# Rattus norvegicus Triap1 (TP53 regulated inhibitor of apoptosis 1)

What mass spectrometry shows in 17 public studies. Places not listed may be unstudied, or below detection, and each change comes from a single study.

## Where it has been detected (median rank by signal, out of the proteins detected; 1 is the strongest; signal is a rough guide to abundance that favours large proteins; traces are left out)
* kidney; #2100 of 7600 (2 studies, 1900 to 2400)
* submandibular gland; #1800 of 4700 (1 study)
* glomerulus; #2200 of 6200 (1 study)
* heart left ventricle; #1700 of 3400 (1 study)
* heart; #2100 of 4400 (5 studies, 1100 to 4400)
* kidney tubules; #2600 of 5900 (1 study)
* frontal cortex; #2300 of 4800 (1 study)
* atrial cardiomyocytes; #2300 of 4400 (1 study)
* right ventricle; #2600 of 5300 (1 study)
* left ventricle; #2700 of 5400 (1 study)
* nucleus accumbens; #2900 of 4600 (1 study)
* right atrium; #3400 of 5700 (1 study)
* hippocampus; #4300 of 8000 (3 studies, 2900 to 4600)
* left atrium; #3600 of 5600 (1 study)
* neurointermediate lobe of pituitary; #4300 of 7000 (1 study)

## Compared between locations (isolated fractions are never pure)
* left atrium vs left ventricle, in heart tissue of rats: 2.2× lower (n=3)